guaA, GMP synthase [glutamine-hydrolyzing], Zymomonas mobilis

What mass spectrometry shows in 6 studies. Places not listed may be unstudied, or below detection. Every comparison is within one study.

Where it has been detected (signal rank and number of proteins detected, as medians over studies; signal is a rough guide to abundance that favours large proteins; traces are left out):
- cultured cells	no. 130 of 1500 (6 studies, 110 to 180)

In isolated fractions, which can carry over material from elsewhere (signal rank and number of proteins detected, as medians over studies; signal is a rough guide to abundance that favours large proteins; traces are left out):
- cultured cells, culture medium	no. 200 of 1200 (1 study)

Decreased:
- sucrose-adapted growth vs glucose growth [extracellular fraction (culture supernatant) of Zymomonas mobilis ZM4 expressing Caulobacter crescentus glycosyl hydrolase GH3]: 1.6-fold (n=3)